RAN1 – GTP-binding nuclear protein Ran-1, Oryza sativa

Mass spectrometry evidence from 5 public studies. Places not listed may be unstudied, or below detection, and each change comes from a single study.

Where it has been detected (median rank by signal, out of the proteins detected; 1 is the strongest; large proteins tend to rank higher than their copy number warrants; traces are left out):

- seed	#760 of 6000 (1 study)
- leaf	#1400 of 6800 (4 studies, 550 to 1900)
- leaf (Oryza sativa with Magnaporthe oryzae)	#1200 of 2300 (1 study)
- seedling	#2300 of 4200 (1 study)

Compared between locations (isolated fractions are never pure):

- Oryza sativa; seed vs leaf: 2.5× higher (n=3)